# PI 16:0_18:1

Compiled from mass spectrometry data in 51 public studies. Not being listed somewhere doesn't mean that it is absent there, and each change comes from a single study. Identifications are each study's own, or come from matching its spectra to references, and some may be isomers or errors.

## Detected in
  blood plasma (Homo sapiens) — 6 studies
  liver (Mus musculus) — 3 studies
  HEK293 cells (Homo sapiens) — 2 studies
  MDA-MB-231 cells (Homo sapiens) — 2 studies
  iPSC-derived microglia (Homo sapiens) — 2 studies
  blood plasma (Mus musculus) — 2 studies
  basal ganglia (Mus musculus) — 2 studies
  cerebellum (Mus musculus) — 2 studies
  hippocampus (Mus musculus) — 2 studies
  hypothalamus (Mus musculus) — 2 studies
  medulla (Mus musculus) — 2 studies
  midbrain (Mus musculus) — 2 studies
  olfactory bulb (Mus musculus) — 2 studies
  pons (Mus musculus) — 2 studies
  thalamus (Mus musculus) — 2 studies
  cerebrum (Mus musculus) — 2 studies
  right ventricle (Ovis aries) — 2 studies
  bulb (Allium sativum) — 1 study
  aerial parts (Arabidopsis thaliana) — 1 study
  1771 cells (Canis lupus familiaris) — 1 study
  17CM98 cells (Canis lupus familiaris) — 1 study
  Abram cells (Canis lupus familiaris) — 1 study
  Angus cells (Canis lupus familiaris) — 1 study
  Bliley cells (Canis lupus familiaris) — 1 study
  C2 cells (Canis lupus familiaris) — 1 study
  CML10C2 cells (Canis lupus familiaris) — 1 study
  CML6M cells (Canis lupus familiaris) — 1 study
  CMT12 cells (Canis lupus familiaris) — 1 study
  CMT27 cells (Canis lupus familiaris) — 1 study
  CTAC cells (Canis lupus familiaris) — 1 study
  Cindy-HSA cells (Canis lupus familiaris) — 1 study
  D17 cells (Canis lupus familiaris) — 1 study
  DH82 cells (Canis lupus familiaris) — 1 study
  Den-HSA cells (Canis lupus familiaris) — 1 study
  Gracie cells (Canis lupus familiaris) — 1 study
  HMPOS cells (Canis lupus familiaris) — 1 study
  Jones cells (Canis lupus familiaris) — 1 study
  Kinsey cells (Canis lupus familiaris) — 1 study
  McKinley cells (Canis lupus familiaris) — 1 study
  Moresco cells (Canis lupus familiaris) — 1 study
  Nike cells (Canis lupus familiaris) — 1 study
  OS24 cells (Canis lupus familiaris) — 1 study
  OSA8 cells (Canis lupus familiaris) — 1 study
  PARKS cells (Canis lupus familiaris) — 1 study
  SB cells (Canis lupus familiaris) — 1 study
  STSA-1 cells (Canis lupus familiaris) — 1 study
  Tyler1 cells (Canis lupus familiaris) — 1 study
  Tyler2 cells (Canis lupus familiaris) — 1 study
  Yamane cells (Canis lupus familiaris) — 1 study
  skeletal muscle (Danio rerio) — 1 study
  fruit (Fragaria x ananassa) — 1 study
  whole body (Haemonchus contortus) — 1 study
  dried blood spots (Homo sapiens) — 1 study
  blood serum (Homo sapiens) — 1 study
  K562 cells (Homo sapiens) — 1 study
  tongue (Homo sapiens) — 1 study
  subcutaneous adipose tissue (Homo sapiens) — 1 study
  visceral adipose tissue (Homo sapiens) — 1 study
  bone (Homo sapiens) — 1 study
  stool (Homo sapiens) — 1 study
  A549 cells (Homo sapiens) — 1 study
  A549 cells (Homo sapiens with Rickettsia parkeri) — 1 study
  feces (Homo sapiens) — 1 study
  hippocampus (Homo sapiens) — 1 study
  HCT116 spheroids (Homo sapiens) — 1 study
  HT-29 spheroids (Homo sapiens) — 1 study
  aortic valve (Homo sapiens) — 1 study
  MIA PaCa-2 cells (Homo sapiens) — 1 study
  HAP1 cells (Homo sapiens) — 1 study
  Hep3B cells (Homo sapiens) — 1 study
  RCC4 cells (Homo sapiens) — 1 study
  dorsolateral prefrontal cortex (Homo sapiens) — 1 study
  adipocyte spheroids (Homo sapiens) — 1 study
  glioblastoma stem cells (Homo sapiens) — 1 study
  microglia (Homo sapiens) — 1 study
  leaf (Lactuca sativa) — 1 study
  brain (Mesocricetus auratus) — 1 study
  C2C12 cells (Mus musculus) — 1 study
  small intestine (Mus musculus) — 1 study
  testis (Mus musculus) — 1 study
  NIH-3T3 cells (Mus musculus) — 1 study
  white adipose tissue (Mus musculus) — 1 study
  skeletal muscle (Mus musculus) — 1 study
  skin (Mus musculus) — 1 study
  cerebral cortex (Mus musculus) — 1 study
  KPC cells (Mus musculus) — 1 study
  CD8+ T cells (Mus musculus) — 1 study
  brain (Mus musculus) — 1 study
  microglia (Mus musculus) — 1 study
  spinal cord (Mus musculus) — 1 study
  bone marrow-derived macrophages (Mus musculus) — 1 study
  cortex (Mus musculus) — 1 study
  spleen (Myotis lucifugus) — 1 study
  spleen (Myotis lucifugus with Pseudogymnoascus destructans) — 1 study
  leaf (Ocimum basilicum) — 1 study
  aerial parts (Oryza sativa) — 1 study
  aerial parts (Solanum melongena) — 1 study

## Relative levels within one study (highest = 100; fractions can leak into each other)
  Mus musculus: hippocampus 100, hypothalamus 44, midbrain 44, thalamus 40, down to medulla 34

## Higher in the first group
  fibrotic vs mildly diseased section — bicuspid aortic valve tissue from female patients with fibro-calcific aortic valve disease — 1.9× (n=4)
  cerulenin (IC50, 48 h) vs control — human HCT 116 colorectal cancer spheroids — 1.7× (n=5)
  Zeb1 stable knockdown vs shCtrl control — human MDA-MB-231 breast cancer cells — 4.5× (n=9)
  valinomycin (6 h) vs DMSO vehicle — mouse NIH-3T3 fibroblasts — 8.4× (n=3)
  thapsigargin (6 h) vs DMSO vehicle — mouse NIH-3T3 fibroblasts — 4.4× (n=3)
  valinomycin (24 h) vs DMSO vehicle — mouse NIH-3T3 fibroblasts — 6.3× (n=3)
  thapsigargin (24 h) vs DMSO vehicle — mouse NIH-3T3 fibroblasts — 2.5× (n=3)
  valinomycin (48 h) vs DMSO vehicle — mouse NIH-3T3 fibroblasts — 2.1× (n=3)

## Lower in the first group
  phosphoethanolamine (3 days) vs control medium — activated OT-I CD8+ T cells from mice expanded in culture — 1.6× (n=5)
  oleic acid (24 h) vs basal medium, in wild-type PNPLA3 cells — human Hep3B cells expressing wild-type PNPLA3 — 1.7× (n=12)
  1000 nM methotrexate (24 h) vs vehicle — human K562 cells — 2.7× (n=10)
  Scd1-defective (Scd1 ab-2J) vs wild type — liver of 6-week-old male C57BL/6J mice — 3.4× (n=5)
  radioresistant vs parental cells — human MDA-MB-231 breast cancer cells — 1.6× (n=5)
  serum-free medium (48 h) vs DMSO vehicle in serum-containing medium — mouse NIH-3T3 fibroblasts — 4.4× (n=3)
  staurosporine (48 h) vs DMSO vehicle — mouse NIH-3T3 fibroblasts — 2.8× (n=3)
  cycloheximide (48 h) vs DMSO vehicle — mouse NIH-3T3 fibroblasts — 1.8× (n=3)
  Scd1-defective (Scd1 ab-2J) vs wild type — hind leg skeletal muscle of 6-week-old male C57BL/6J mice — 2.1× (n=5)

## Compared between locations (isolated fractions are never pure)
  hippocampus vs cerebral cortex — brain regions of 92-week-old wild-type C57BL/6N mice — 2.3× higher (n=16)